**Tc00.1047053508321.60 (Dynamin N-terminal domain-containing protein) in Trypanosoma cruzi [Q4CYH4]**

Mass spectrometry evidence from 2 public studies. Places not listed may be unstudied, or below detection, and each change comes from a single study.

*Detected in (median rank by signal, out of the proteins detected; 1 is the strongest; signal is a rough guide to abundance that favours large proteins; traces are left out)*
  cultured cells: #2000 of 3200 (1 study)
  epimastigotes: #4300 of 7500 (1 study)

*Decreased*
  Trypanosoma cruzi Sylvio X10 cell culture-derived trypomastigotes from infected H9-C2 cardiomyocyte cultures vs Trypanosoma cruzi Sylvio X10 epimastigotes from axenic culture | cell-derived trypomastigotes vs epimastigotes | 1.4x (n=4)